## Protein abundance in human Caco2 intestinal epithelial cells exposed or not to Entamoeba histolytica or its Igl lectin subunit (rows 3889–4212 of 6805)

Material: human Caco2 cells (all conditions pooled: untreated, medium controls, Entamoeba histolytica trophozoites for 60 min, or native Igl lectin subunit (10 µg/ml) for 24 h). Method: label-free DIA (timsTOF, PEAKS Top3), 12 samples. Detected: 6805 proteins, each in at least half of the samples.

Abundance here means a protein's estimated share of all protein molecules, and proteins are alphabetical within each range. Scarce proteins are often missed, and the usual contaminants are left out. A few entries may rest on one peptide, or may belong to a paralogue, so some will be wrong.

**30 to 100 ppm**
  Actin-binding LIM protein 1 (ABLIM1)
  Ankyrin repeat and BTB/POZ domain-containing protein 2 (ABTB2)
  Very long-chain specific acyl-CoA dehydrogenase, mitochondrial (ACADVL)
  Acyl-CoA-binding domain-containing protein 6 (ACBD6)
  Protein argonaute-2 (AGO2)
  Agrin (AGRN)
  Transcription factor Gibbin (AHDC1)
  A-kinase anchor protein 5 (AKAP5)
  RAC-alpha serine/threonine-protein kinase (AKT1)
  Alsin (ALS2)
  Rabankyrin-5 (ANKFY1)
  tRNA endonuclease ANKZF1 (ANKZF1)
  DNA-(apurinic or apyrimidinic site) endonuclease 2 (APEX2)
  DNA dC->dU-editing enzyme APOBEC-3A (APOBEC3A)
  Rho GTPase-activating protein 17 (ARHGAP17)
  cAMP-regulated phosphoprotein 19 (ARPP19)
  Abnormal spindle-like microcephaly-associated protein (ASPM)
  Isoaspartyl peptidase/L-asparaginase (ASRGL1)
  ATP synthase peripheral stalk subunit b, mitochondrial (ATP5PB)
  ATP synthase peripheral stalk subunit OSCP, mitochondrial (ATP5PO)
  V-type proton ATPase 116 kDa subunit a 1 (ATP6V0A1)
  V-type proton ATPase subunit d 1 (ATP6V0D1)
  V-type proton ATPase subunit D (ATP6V1D)
  Bromodomain adjacent to zinc finger domain protein 1A (BAZ1A)
  Bublin coiled-coil protein (BBLN)
  B-cell receptor-associated protein 29 (BCAP29)
  BCAS3 microtubule associated cell migration factor (BCAS3)
  B-cell lymphoma/leukemia 10 (BCL10)
  Biogenesis of lysosome-related organelles complex 1 subunit 1 (BLOC1S1)
  Bridge-like lipid transfer protein family member 2 (BLTP2)
  Polycomb complex protein BMI-1 (BMI1)
  Biorientation of chromosomes in cell division protein 1 (BOD1)
  BolA-like protein 3 (BOLA3)
  Breast cancer type 2 susceptibility protein (BRCA2)
  Bromodomain and WD repeat-containing protein 3 (BRWD3)
  Mitotic checkpoint serine/threonine-protein kinase BUB1 beta (BUB1B)
  Uncharacterized protein C11orf98 (C11orf98)
  Protein Njmu-R1 (C17orf75)
  C2 domain-containing protein 2 (C2CD2)
  Splicing factor C9orf78 (C9orf78)
  Caspase activity and apoptosis inhibitor 1 (CAAP1)
  Calcium-binding protein 39-like (CAB39L)
  Calcineurin-binding protein cabin-1 (CABIN1)
  Calcium/calmodulin-dependent protein kinase type II subunit gamma (CAMK2G)
  Adenylyl cyclase-associated protein 2 (CAP2)
  Coiled-coil domain-containing protein 14 (CCDC14)
  Coiled-coil domain-containing protein 85B (CCDC85B)
  Cell division cycle protein 27 homolog (CDC27)
  Ubiquitin-conjugating enzyme E2 R1 (CDC34)
  Cdc42 effector protein 4 (CDC42EP4)
  Cadherin EGF LAG seven-pass G-type receptor 1 (CELSR1)
  Cadherin EGF LAG seven-pass G-type receptor 2 (CELSR2)
  Cilia- and flagella-associated protein 45 (CFAP45)
  Charged multivesicular body protein 1b (CHMP1B)
  Charged multivesicular body protein 3 (CHMP3)
  Charged multivesicular body protein 6 (CHMP6)
  Chromosome transmission fidelity protein 18 homolog (CHTF18)
  Inhibitor of nuclear factor kappa-B kinase subunit alpha (CHUK)
  C-type lectin domain family 11 member A (CLEC11A)
  Connector enhancer of kinase suppressor of ras 1 (CNKSR1)
  Centrobin (CNTROB)
  Conserved oligomeric Golgi complex subunit 2 (COG2)
  Conserved oligomeric Golgi complex subunit 6 (COG6)
  Ubiquinone biosynthesis protein COQ9, mitochondrial (COQ9)
  Coronin-7 (CORO7)
  Copine-3 (CPNE3)
  Carnitine O-palmitoyltransferase 1, liver isoform (CPT1A)
  Very large A-kinase anchor protein (CRYBG3)
  Chondroitin sulfate proteoglycan 4 (CSPG4)
  C-terminal-binding protein 2 (CTBP2)
  Homeobox protein cut-like 1 (CUX1)
  Cytochrome P450 2S1 (CYP2S1)
  CYFIP-related Rac1 interactor A (CYRIA)
  DmX-like protein 2 (DMXL2)
  Dysbindin (DTNBP1)
  Dynein light chain Tctex-type 3 (DYNLT3)
  Dysferlin (DYSF)
  Endonuclease/exonuclease/phosphatase family domain-containing protein 1 (EEPD1)
  Probable RNA-binding protein EIF1AD (EIF1AD)
  Eukaryotic translation initiation factor 4E-binding protein 2 (EIF4EBP2)
  ERC protein 2 (ERC2)
  N-acetyltransferase ESCO1 (ESCO1)
  Exocyst complex component 2 (EXOC2)
  Exosome complex component RRP40 (EXOSC3)
  Protein phosphatase EYA3 (EYA3)
  Oxaloacetate tautomerase FAHD1, mitochondrial (FAHD1)
  Protein FAM98C (FAM98C)
  Fanconi anemia group B protein (FANCB)
  F-box/LRR-repeat protein 17 (FBXL17)
  F-box/LRR-repeat protein 18 (FBXL18)
  F-box/LRR-repeat protein 19 (FBXL19)
  Folliculin (FLCN)
  Forkhead box protein N4 (FOXN4)
  FERM domain-containing protein 8 (FRMD8)
  Protein furry homolog-like (FRYL)
  RNA-binding protein FXR1 (FXR1)
  UAP56-interacting factor (FYTTD1)
  Polypeptide N-acetylgalactosaminyltransferase 2 (GALNT2)
  Polypeptide N-acetylgalactosaminyltransferase 5 (GALNT5)
  Grancalcin (GCA)
  Gem-associated protein 6 (GEMIN6)
  Glycerol kinase (GK)
  Guanine nucleotide-binding protein subunit beta-like protein 1 (GNB1L)
  G patch domain-containing protein 1 (GPATCH1)
  G patch domain-containing protein 4 (GPATCH4)
  G-patch domain and KOW motifs-containing protein (GPKOW)
  General transcription factor IIH subunit 3 (GTF2H3)
  Histone H1.10 (H1-10)
  Histone H2A.Z (H2AZ1)
  Histone H2A.V (H2AZ2)
  Intracellular hyaluronan-binding protein 4 (HABP4)
  HAUS augmin-like complex subunit 3 (HAUS3)
  Histone deacetylase 2 (HDAC2)
  Hexokinase HKDC1 (HKDC1)
  High mobility group protein B3 (HMGB3)
  Heterogeneous nuclear ribonucleoprotein A0 (HNRNPA0)
  Protein Hook homolog 2 (HOOK2)
  Heat shock factor protein 1 (HSF1)
  Heat shock 70 kDa protein 12A (HSPA12A)
  Heat shock 70 kDa protein 14 (HSPA14)
  Little elongation complex subunit 2 (ICE2)
  NF-kappa-B essential modulator (IKBKG)
  Interleukin-6 receptor subunit beta (IL6ST)
  Inositol polyphosphate 1-phosphatase (INPP1)
  Inositol polyphosphate-5-phosphatase A (INPP5A)
  Integrator complex subunit 11 (INTS11)
  Interferon regulatory factor 6 (IRF6)
  Insulin receptor substrate 2 (IRS2)
  E3 ubiquitin-protein ligase Itchy homolog (ITCH)
  Integrin alpha-2 (ITGA2)
  Histone acetyltransferase KAT6B (KAT6B)
  Kelch-like ECH-associated protein 1 (KEAP1)
  Uncharacterized protein KIAA2012 (KIAA2012)
  Kinesin-like protein KIF20B (KIF20B)
  Kinesin heavy chain isoform 5A (KIF5A)
  Kinesin-like protein KIF7 (KIF7)
  Kinesin-associated protein 3 (KIFAP3)
  DNA/RNA-binding protein KIN17 (KIN)
  Histone-lysine N-methyltransferase 2C (KMT2C)
  Laminin subunit alpha-1 (LAMA1)
  Ribosomal biogenesis protein LAS1L (LAS1L)
  Serine/threonine-protein kinase LATS1 (LATS1)
  LEM domain-containing protein 2 (LEMD2)
  LIM and senescent cell antigen-like-containing domain protein 2 (LIMS2)
  LLGL scribble cell polarity complex component 2 (LLGL2)
  Lon protease homolog 2, peroxisomal (LONP2)
  Low-density lipoprotein receptor-related protein 8 (LRP8)
  Leucine-rich repeat-containing protein 14 (LRRC14)
  Protein LTV1 homolog (LTV1)
  Lysophospholipase-like protein 1 (LYPLAL1)
  Macoilin (MACO1)
  Core histone macro-H2A.1 (MACROH2A1)
  Mitotic spindle assembly checkpoint protein MAD2A (MAD2L1)
  MAP kinase-activating death domain protein (MADD)
  Protein MAK16 homolog (MAK16)
  Dual specificity mitogen-activated protein kinase kinase 1 (MAP2K1)
  Dual specificity mitogen-activated protein kinase kinase 2 (MAP2K2)
  Mitogen-activated protein kinase kinase kinase 2 (MAP3K2)
  Mitogen-activated protein kinase kinase kinase 20 (MAP3K20)
  Mediator of RNA polymerase II transcription subunit 16 (MED16)
  Maternal embryonic leucine zipper kinase (MELK)
  rRNA N(6)-adenosine-methyltransferase METTL5 (METTL5)
  Mitochondrial genome maintenance exonuclease 1 (MGME1)
  Multiple myeloma tumor-associated protein 2 (MMTAG2)
  MRG/MORF4L-binding protein (MRGBP)
  Large ribosomal subunit protein bL27m (MRPL27)
  Large ribosomal subunit protein mL62 (MRPL58)
  Small ribosomal subunit protein uS10m (MRPS10)
  Metastasis-associated protein MTA3 (MTA3)
  Myotubularin-related protein 12 (MTMR12)
  Metaxin-1 (MTX1)
  Myosin-11 (MYH11)
  Myosin light chain 6B (MYL6B)
  Myogenesis-regulating glycosidase (MYORG)
  N-alpha-acetyltransferase 10 (NAA10)
  N-alpha-acetyltransferase 20 (NAA20)
  N-acetylglucosamine-1-phosphodiester alpha-N-acetylglucosaminidase (NAGPA)
  N-acylneuraminate-9-phosphatase (NANP)
  Nicotinate phosphoribosyltransferase (NAPRT)
  Neuron navigator 2 (NAV2)
  Neurochondrin (NCDN)
  NADH dehydrogenase [ubiquinone] iron-sulfur protein 3, mitochondrial (NDUFS3)
  NADH dehydrogenase [ubiquinone] iron-sulfur protein 4, mitochondrial (NDUFS4)
  Nestin (NES)
  Non-homologous end-joining factor 1 (NHEJ1)
  RNA-binding protein NOB1 (NOB1)
  Nucleolar complex protein 4 homolog (NOC4L)
  Nucleolar protein 10 (NOL10)
  Nucleolar protein 4-like (NOL4L)
  Nostrin (NOSTRIN)
  NPC intracellular cholesterol transporter 1 (NPC1)
  NAD(P)H dehydrogenase [quinone] 1 (NQO1)
  Glucocorticoid receptor (NR3C1)
  Nuclear receptor-binding factor 2 (NRBF2)
  Putative NOL1/NOP2/Sun domain family member 5B (NSUN5P1)
  tRNA (cytosine(72)-C(5))-methyltransferase NSUN6 (NSUN6)
  Iron-sulfur cluster transfer protein NUBPL (NUBPL)
  U8 snoRNA-decapping enzyme (NUDT16)
  ADP-ribose pyrophosphatase, mitochondrial (NUDT9)
  Nucleoporin p54 (NUP54)
  Inositol polyphosphate 5-phosphatase OCRL (OCRL)
  ATPase PAAT (PAAT)
  Palladin (PALLD)
  Poly(A) polymerase beta (PAPOLB)
  Poly [ADP-ribose] polymerase 2 (PARP2)
  Pre-B-cell leukemia transcription factor 1 (PBX1)
  [Pyruvate dehydrogenase [acetyl-transferring]]-phosphatase 1, mitochondrial (PDP1)
  6-phosphofructo-2-kinase/fructose-2,6-bisphosphatase 2 (PFKFB2)
  Membrane-associated progesterone receptor component 1 (PGRMC1)
  PHD finger protein 23 (PHF23)
  Phytanoyl-CoA dioxygenase, peroxisomal (PHYH)
  Piezo-type mechanosensitive ion channel component 2 (PIEZO2)
  Phosphatidylinositol 4-phosphate 5-kinase type-1 alpha (PIP5K1A)
  Lysosomal phospholipase A and acyltransferase (PLA2G15)
  Phospholipid transfer protein (PLTP)
  PMS1 protein homolog 1 (PMS1)
  RNA-binding protein PNO1 (PNO1)
  Podocalyxin (PODXL)
  DNA polymerase alpha subunit B (POLA2)
  Protein phosphatase 1 regulatory subunit 21 (PPP1R21)
  Proline and serine-rich protein 2 (PROSER2)
  Ribose-phosphate pyrophosphokinase 2 (PRPS2)
  Polypyrimidine tract-binding protein 3 (PTBP3)
  Receptor-type tyrosine-protein phosphatase S (PTPRS)
  Pumilio homolog 3 (PUM3)
  tRNA pseudouridine synthase Pus10 (PUS10)
  Queuine tRNA-ribosyltransferase catalytic subunit 1 (QTRT1)
  R3H domain-containing protein 1 (R3HDM1)
  Ras-related protein Rab-35 (RAB35)
  Ras-related protein Rab-8A (RAB8A)
  Cell cycle checkpoint protein RAD17 (RAD17)
  UV excision repair protein RAD23 homolog A (RAD23A)
  Cell cycle checkpoint control protein RAD9A (RAD9A)
  Ras-related protein Ral-B (RALB)
  Ras-related protein Rap-1A (RAP1A)
  Ras-associated and pleckstrin homology domains-containing protein 1 (RAPH1)
  Ras GTPase-activating protein 2 (RASA2)
  Retinoblastoma-associated protein (RB1)
  Putative RNA-binding protein 15B (RBM15B)
  RCC1 domain-containing protein 1 (RCCD1)
  Reticulocalbin-2 (RCN2)
  RE1-silencing transcription factor (REST)
  Mitochondrial Rho GTPase 2 (RHOT2)
  Regulator of microtubule dynamics protein 3 (RMDN3)
  Ribonuclease T2 (RNASET2)
  E3 ubiquitin-protein ligase RNF13 (RNF13)
  Ribonuclease P protein subunit p25 (RPP25)
  Ribosomal protein S6 kinase alpha-4 (RPS6KA4)
  Pseudouridylate synthase RPUSD2 (RPUSD2)
  RRP15-like protein (RRP15)
  Lysine-specific demethylase 9 (RSBN1)
  Regulator of telomere elongation helicase 1 (RTEL1)
  Replication termination factor 2 (RTF2)
  Small COPII coat GTPase SAR1B (SAR1B)
  Sterol regulatory element-binding protein cleavage-activating protein (SCAP)
  Protein sel-1 homolog 1 (SEL1L)
  SH2 domain-containing protein 4A (SH2D4A)
  SH2 domain-containing adapter protein B (SHB)
  SH3KBP1-binding protein 1 (SHKBP1)
  Solute carrier family 12 member 4 (SLC12A4)
  Solute carrier family 12 member 6 (SLC12A6)
  Equilibrative nucleoside transporter 1 (SLC29A1)
  Proton-coupled zinc antiporter SLC30A9, mitochondrial (SLC30A9)
  Acetyl-coenzyme A transporter 1 (SLC33A1)
  Vacuolar-sorting protein SNF8 (SNF8)
  Small nuclear ribonucleoprotein Sm D1 (SNRPD1)
  Sorting nexin-12 (SNX12)
  Sorting nexin-33 (SNX33)
  Double-stranded RNA-binding protein Staufen homolog 2 (STAU2)
  Syntaxin-2 (STX2)
  Syntaxin-3 (STX3)
  SURP and G-patch domain-containing protein 2 (SUGP2)
  Formylglycine-generating enzyme (SUMF1)
  Surfeit locus protein 4 (SURF4)
  TGF-beta-activated kinase 1 and MAP3K7-binding protein 1 (TAB1)
  TATA box-binding protein-associated factor RNA polymerase I subunit C (TAF1C)
  Transcription initiation factor TFIID subunit 4 (TAF4)
  Transcription initiation factor TFIID subunit 5 (TAF5)
  Tubulin-specific chaperone cofactor E-like protein (TBCEL)
  T-complex protein 11-like protein 1 (TCP11L1)
  Tyrosyl-DNA phosphodiesterase 1 (TDP1)
  Terminal nucleotidyltransferase 4B (TENT4B)
  Telomerase protein component 1 (TEP1)
  Telomeric repeat-binding factor 2-interacting protein 1 (TERF2IP)
  Transforming growth factor-beta receptor-associated protein 1 (TGFBRAP1)
  Trans-Golgi network integral membrane protein 2 (TGOLN2)
  Probable tRNA(His) guanylyltransferase (THG1L)
  THO complex subunit 3 (THOC3)
  TIMELESS-interacting protein (TIPIN)
  Toll-like receptor 3 (TLR3)
  Transmembrane 9 superfamily member 2 (TM9SF2)
  Transmembrane emp24 domain-containing protein 10 (TMED10)
  Transmembrane protein 131-like (TMEM131L)
  TNFAIP3-interacting protein 1 (TNIP1)
  Tonsoku-like protein (TONSL)
  Torsin-1B (TOR1B)
  Apoptosis-stimulating of p53 protein 2 (TP53BP2)
  Trafficking protein particle complex subunit 11 (TRAPPC11)
  Trafficking protein particle complex subunit 6B (TRAPPC6B)
  Tripartite motif-containing protein 16 (TRIM16)
  Thyroid receptor-interacting protein 11 (TRIP11)
  Pachytene checkpoint protein 2 homolog (TRIP13)
  tRNA dimethylallyltransferase (TRIT1)
  tRNA methyltransferase 10 homolog A (TRMT10A)
  TSC22 domain family protein 1 (TSC22D1)
  U5 small nuclear ribonucleoprotein TSSC4 (TSSC4)
  Tetratricopeptide repeat protein 19, mitochondrial (TTC19)
  Ubiquitin-associated domain-containing protein 1 (UBAC1)
  Ubiquitin-conjugating enzyme E2 G1 (UBE2G1)
  UBX domain-containing protein 6 (UBXN6)
  UDP-glucuronosyltransferase 1A6 (UGT1A6)
  Cytochrome b-c1 complex subunit Rieske, mitochondrial (UQCRFS1)
  Putative cytochrome b-c1 complex subunit Rieske-like protein 1 (UQCRFS1P1)
  Ubiquitin carboxyl-terminal hydrolase 22 (USP22)
  Ubiquitin carboxyl-terminal hydrolase 43 (USP43)
  Vacuolar protein sorting-associated protein 28 homolog (VPS28)
  WASH complex subunit 3 (WASHC3)
  WD repeat-containing protein 74 (WDR74)
  WAS/WASL-interacting protein family member 2 (WIPF2)
  WW domain-containing transcription regulator protein 1 (WWTR1)
  YEATS domain-containing protein 4 (YEATS4)
  Zinc finger and BTB domain-containing protein 40 (ZBTB40)
  Zinc finger CCHC domain-containing protein 3 (ZCCHC3)
  Zinc finger protein 827 (ZNF827)